**SLC5A1 Sodium/glucose cotransporter 1 in Sus scrofa**

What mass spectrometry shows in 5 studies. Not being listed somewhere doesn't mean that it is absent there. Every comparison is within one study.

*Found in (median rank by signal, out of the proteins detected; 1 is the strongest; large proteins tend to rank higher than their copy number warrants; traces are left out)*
  jejunum | no. 590 of 3500 (1 study)
  jejunum | no. 900 of 1300 (1 study)
  ileum | no. 1800 of 3300 (1 study)
  duodenum | no. 2300 of 3500 (1 study)

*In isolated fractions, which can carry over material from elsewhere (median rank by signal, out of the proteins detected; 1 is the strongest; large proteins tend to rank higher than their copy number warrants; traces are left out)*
  seminal plasma, extracellular vesicles | no. 220 of 1700 (3 studies, 91 to 440)

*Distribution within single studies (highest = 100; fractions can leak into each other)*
  jejunum 100, distal colon 27, proximal colon 26

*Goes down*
  PEDV infection vs uninfected control [jejunum of 7-day-old piglets]: 2.5x (n=7)

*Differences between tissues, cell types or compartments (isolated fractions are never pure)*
  jejunum vs proximal colon [gastrointestinal mucus of adult pig]: 3.2x higher (n=3)